Myomesin 3 (Myom3) in Rattus norvegicus [D4A228]

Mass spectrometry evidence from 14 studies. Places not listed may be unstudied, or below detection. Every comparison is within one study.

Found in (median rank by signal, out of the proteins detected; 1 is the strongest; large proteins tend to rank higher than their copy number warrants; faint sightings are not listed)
- skeletal muscle: no. 570 of 3400 (1 study)
- plantaris muscle: no. 370 of 1100 (1 study)
- heart: no. 1400 of 4400 (6 studies, 1200 to 2800)
- left ventricle: no. 1600 of 5400 (1 study)
- heart left ventricle: no. 1400 of 3300 (3 studies, 1100 to 2100)
- cochlea: no. 1200 of 2000 (1 study)
- right ventricle: no. 2500 of 5300 (1 study)
- lung: no. 4400 of 7600 (2 studies, 3200 to 5500)

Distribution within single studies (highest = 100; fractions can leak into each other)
- left ventricle 100, right ventricle 38, left atrium 1, right atrium 1
- skeletal muscle 100, lung 21

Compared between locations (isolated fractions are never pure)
- left atrium vs left ventricle [heart tissue of rats]: 65-fold lower (n=3)
- right atrium vs right ventricle [heart tissue of rats]: 46-fold lower (n=3)